**LRRC26, Leucine-rich repeat-containing protein 26 in Homo sapiens [Q2I0M4]**

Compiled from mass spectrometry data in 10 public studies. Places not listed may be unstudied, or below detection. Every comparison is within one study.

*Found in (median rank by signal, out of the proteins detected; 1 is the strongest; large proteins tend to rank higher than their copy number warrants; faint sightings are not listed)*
* tear fluid [#730 of 2400 (3 studies, 600 to 1600)]
* LNCaP cells [#4200 of 8800 (1 study)]

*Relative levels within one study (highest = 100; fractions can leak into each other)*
* SK-BR-3 cells 100, LCC2 cells 18, BT-549 cells 16, MCF7 cells 15, down to HCC1954 cells 12
* HCC1419 cells 100, T47D cells 21, MDA-MB-157 cells 14, HCC38 cells 14, down to MCF7 cells 10
* MDA-MB-453 cells 100, SUM185PE cells 20, HCC1599 cells 11, MDA-MB-231 cells 10, down to HCC2157 cells 9

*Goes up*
* extracellular vesicles isolated from human amniotic fluid | term vs second trimester gestation | 3.4× (n=6)
* human LNCaP prostate cancer cells vs human RWPE-1 benign prostate epithelial cells | LNCaP prostate cancer cells vs benign RWPE-1 cells, both in MEM | quantified only in LNCaP (n=3)
* human LNCaP cells grown in charcoal-stripped serum medium | 10 nM R1881 vs ethanol vehicle | 1.6× (n=3)
* human VCaP prostate cancer cells after 2 days in hormone-deprived medium | 1 nM R1881 for 28 h vs DMSO | 4.4× (n=3)

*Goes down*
* human LNCaP cells | compound T (48 h) vs DMSO | 2.8× (n=3)

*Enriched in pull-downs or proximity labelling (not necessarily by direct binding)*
* StcE E447D mucin pull-downs from human SK-BR-3 breast cancer cell lysate vs human SK-BR-3 breast cancer cell lysate | StcE E447D pull-down vs unenriched lysate | 840× (n=3)